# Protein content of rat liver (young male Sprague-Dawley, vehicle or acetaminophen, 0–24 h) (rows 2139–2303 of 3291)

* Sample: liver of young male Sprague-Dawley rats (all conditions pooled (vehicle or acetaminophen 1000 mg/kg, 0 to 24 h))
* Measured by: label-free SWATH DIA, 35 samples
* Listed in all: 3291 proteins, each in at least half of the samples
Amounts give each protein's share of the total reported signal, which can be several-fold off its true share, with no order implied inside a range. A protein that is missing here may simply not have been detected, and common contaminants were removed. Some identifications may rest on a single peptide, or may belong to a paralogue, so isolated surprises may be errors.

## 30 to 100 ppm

| Symbol | Protein name |
| --- | --- |
| Abraxas2 | Abraxas 2, BRISC complex subunit |
| Acbd3 | Golgi resident protein GCP60 |
| Adss | Adenylosuccinate synthetase isozyme 2 |
| Aldh1a7 | Aldehyde dehydrogenase, cytosolic 1 |
| Alg5 | Dolichyl-phosphate beta-glucosyltransferase |
| Anxa1 | Annexin A1 |
| Arfgap2 | ADP-ribosylation factor GTPase-activating protein 2 |
| Arhgap25 | Rho GTPase-activating protein 25 |
| Arhgap35 | Rho GTPase-activating protein 35 |
| Arpc5l | Actin-related protein 2/3 complex subunit 5-like protein |
| Aspscr1 | ASPSCR1 tether for SLC2A4, UBX domain-containing |
| Atad1 | Outer mitochondrial transmembrane helix translocase |
| Atrn | Attractin |
| Baiap2 | BAR/IMD domain-containing adapter protein 2 |
| Banf1 | Barrier-to-autointegration factor |
| Bop1 | Ribosome biogenesis protein BOP1 |
| Brcc3 | Lys-63-specific deubiquitinase BRCC36 |
| Cab39 | Calcium-binding protein 39 |
| Cbr1 | Carbonyl reductase [NADPH] 1 |
| Ccdc58 | Coiled-coil domain-containing protein 58 |
| Ccdc93 | Coiled-coil domain-containing protein 93 |
| Cdc23 | CDC23 (Cell division cycle 23, yeast, homolog), isoform CRA_b |
| Cdk11b | Cyclin-dependent kinase 11B |
| Cdkn2aip | CDKN2A-interacting protein |
| Chordc1 | Cysteine and histidine-rich domain-containing protein 1 |
| Ckap4 | Cytoskeleton-associated protein 4 |
| Cltb | Clathrin light chain B |
| Cnot1 | CCR4-NOT transcription complex, subunit 1 |
| Coq7 | NADPH-dependent 3-demethoxyubiquinone 3-hydroxylase, mitochondrial |
| Csk | Tyrosine-protein kinase CSK |
| Cyp2d1 | Cytochrome P450 2D1 |
| Cyp3a1 | Cytochrome P450 3A1 |
| D2hgdh | D-2-hydroxyglutarate dehydrogenase, mitochondrial |
| Ddah2 | Putative hydrolase DDAH2 |
| Ddx23 | RNA helicase |
| Depdc7 | DEP domain-containing protein 7 |
| Dhcr24 | Delta(24)-sterol reductase |
| Dhrs1 | Dehydrogenase/reductase (SDR family) member 1 |
| Dkc1 | H/ACA ribonucleoprotein complex subunit DKC1 |
| Dtnb | Dystrobrevin beta |
| Dynll1 | Dynein light chain 1, cytoplasmic |
| Eif2b1 | Translation initiation factor eIF2B subunit alpha |
| Eif2b3 | Translation initiation factor eIF2B subunit gamma |
| Eif3m | Eukaryotic translation initiation factor 3 subunit M |
| Eif4g2 | Eukaryotic translation initiation factor 4, gamma 2 |
| Eif4h | Eukaryotic translation initiation factor 4H |
| Eml2 | Echinoderm microtubule-associated protein-like 2 |
| Erlin1 | ER lipid raft-associated 1 |
| Etnppl | Ethanolamine-phosphate phospho-lyase |
| F11 | Coagulation factor XI |
| F12 | Coagulation factor XII |
| Fcho2 | F-BAR domain only protein 2 |
| Fxr1 | RNA-binding protein FXR1 |
| Gas2 | Growth arrest-specific 2 |
| Gcc2 | GRIP and coiled-coil domain-containing protein 2 |
| Gga1 | Golgi-associated, gamma adaptin ear-containing, ARF-binding protein 1 |
| Ggcx | Vitamin K-dependent gamma-carboxylase |
| Grb2 | Growth factor receptor-bound protein 2 |
| Gsta6 | Glutathione S-transferase A6 |
| Gstt3 | Glutathione S-transferase, theta 3 |
| Hba1 | Hemoglobin subunit alpha-1/2 |
| Hcls1 | Hematopoietic cell-specific LYN substrate 1 |
| Heatr1 | HEAT repeat-containing protein 1 |
| Hebp1 | Hebp1 protein |
| Helz2 | Helicase with zinc finger 2 |
| Hip1r | Huntingtin-interacting protein 1-related |
| Ikbkb | Inhibitor of nuclear factor kappa-B kinase subunit beta |
| Kalrn | Kalirin |
| Kif13b | Kinesin family member 13B |
| Klhdc10 | Kelch domain-containing protein 10 |
| Letmd1 | LETM1 domain-containing 1 |
| Lgals3bp | Galectin-3-binding protein |
| Lhpp | Phospholysine phosphohistidine inorganic pyrophosphate phosphatase |
| LOC499136 | Protein transport protein Sec61 subunit gamma |
| Lpgat1 | Lysophosphatidylglycerol acyltransferase 1 |
| Luc7l3 | LUC7-like 3 pre-mRNA-splicing factor |
| Man2c1 | Alpha-mannosidase 2C1 |
| Map2k2 | Dual specificity mitogen-activated protein kinase kinase 2 |
| Mcts1 | Malignant T-cell-amplified sequence 1 |
| Metap1d | Methionine aminopeptidase |
| Metap2 | Methionine aminopeptidase 2 |
| Mphosph10 | U3 small nucleolar ribonucleoprotein protein MPP10 |
| Mrpl12 | Mitochondrial ribosomal protein L12 |
| Mrps11 | Mitochondrial ribosomal protein S11 |
| Mrps33 | Mitochondrial ribosomal protein S33 |
| Mtx2 | Metaxin 2 |
| Mycbp | Myc-binding protein |
| Naa50 | N(alpha)-acetyltransferase 50, NatE catalytic subunit |
| Ndufa1 | Complex I-MWFE |
| Nemf | NFACT-R_1 domain-containing protein |
| Npepl1 | Aminopeptidase-like 1 |
| Nxpe4 | NXPE family member 4 |
| P01836 | Ig kappa chain C region, A allele |
| Pak2 | Serine/threonine-protein kinase PAK 2 |
| Palmd | Palmdelphin |
| Pank4 | 4'-phosphopantetheine phosphatase |
| Parp1 | Poly [ADP-ribose] polymerase 1 |
| Pdp1 | [Pyruvate dehydrogenase [acetyl-transferring]]-phosphatase 1, mitochondrial |
| Pds5b | Sister chromatid cohesion protein PDS5 homolog B |
| Pef1 | Peflin |
| Pfdn6 | H2-K region expressed gene 2, rat orthologue |
| Pigr | Polymeric immunoglobulin receptor |
| Pld3 | 5'-3' exonuclease PLD3 |
| Poldip2 | DNA polymerase delta-interacting protein 2 |
| Ppfibp1 | PPFIA-binding protein 1 |
| Ppm1b | Protein phosphatase 1B |
| Ppp4r2 | Protein phosphatase 4, regulatory subunit 2 |
| Prelp | Prolargin |
| Prkaa2 | 5'-AMP-activated protein kinase catalytic subunit alpha-2 |
| Prkag1 | 5'-AMP-activated protein kinase subunit gamma-1 |
| Psmb6 | Proteasome subunit beta type-6 |
| Psmd8 | 26S proteasome non-ATPase regulatory subunit 8 |
| Ptk2 | Focal adhesion kinase 1 |
| Ptprd | Protein-tyrosine-phosphatase |
| Q63010 | Liver carboxylesterase B-1 |
| Rab5b | RAB5B, member RAS oncogene family |
| Rad23a | UV excision repair protein RAD23 |
| Ralgapb | Ral GTPase-activating protein subunit beta |
| Rap1a | Ras-related protein Rap-1A |
| Rbpms | RNA-binding protein with multiple splicing |
| Rfc1 | Replication factor C subunit 1 |
| RGD1310507 | Similar to RIKEN cDNA 1300017J02 |
| Rint1 | RAD50 interactor 1 |
| Rmdn3 | Regulator of microtubule dynamics protein 3 |
| Rpf2 | Ribosome production factor 2 homolog |
| Rps27l | Small ribosomal subunit protein eS27-like |
| Rtn4 | Reticulon-4 |
| Sart1 | U4/U6.U5 tri-snRNP-associated protein 1 |
| Scarb2 | Lysosome membrane protein 2 |
| Sec16a | Protein transport protein sec16 |
| Sfxn5 | Sideroflexin-5 |
| Sh2d4a | SH2 domain-containing protein 4A |
| Shtn1 | Shootin-1 |
| Slc16a1 | Monocarboxylate transporter 1 |
| Slc22a7 | Solute carrier family 22 member 7 |
| Slc26a1 | Sulfate anion transporter 1 |
| Slc3a2 | Amino acid transporter heavy chain SLC3A2 |
| Snrpb2 | RCG27500, isoform CRA_c |
| Spag9 | Sperm-associated antigen 9 |
| Spast | Spastin |
| Spta1 | Spectrin, alpha, erythrocytic 1 |
| Stag1 | Stromal antigen 1 |
| Stau1 | Staufen double-stranded RNA-binding protein 1 |
| Stmn1 | Stathmin |
| Stn1 | CST complex subunit STN1 |
| Tgfbrap1 | Transforming growth factor, beta receptor-associated protein 1 |
| Thnsl2 | Threonine synthase-like 2 |
| Thop1 | Thimet oligopeptidase |
| Timm9 | Mitochondrial import inner membrane translocase subunit Tim9 |
| Tmed4 | Transmembrane emp24 protein transport domain containing 4 (Predicted), isoform CRA_b |
| Tmem30a | Cell cycle control protein 50A |
| Tpp1 | Tripeptidyl-peptidase 1 |
| Trappc5 | Trafficking protein particle complex subunit 5 |
| Trim25 | Tripartite motif-containing 25 |
| Trmt6 | tRNA (adenine(58)-N(1))-methyltransferase non-catalytic subunit TRM6 |
| Trmu | Mitochondrial tRNA-specific 2-thiouridylase 1 |
| Ubfd1 | Similar to D7Wsu128e protein |
| Usp15 | Ubiquitin carboxyl-terminal hydrolase 15 |
| Wnk1 | Serine/threonine-protein kinase WNK1 |
| Xpnpep1 | Xaa-Pro aminopeptidase 1 |
| Xpo1 | Exportin-1 |
| Zc3h11a | Zinc finger CCCH-type-containing 11A |
| Zc3h15 | Zinc finger CCCH domain-containing protein 15 |
| Zfp326 | Zinc finger protein 326 |
| Zzef1 | Zinc finger ZZ-type and EF-hand domain-containing 1 |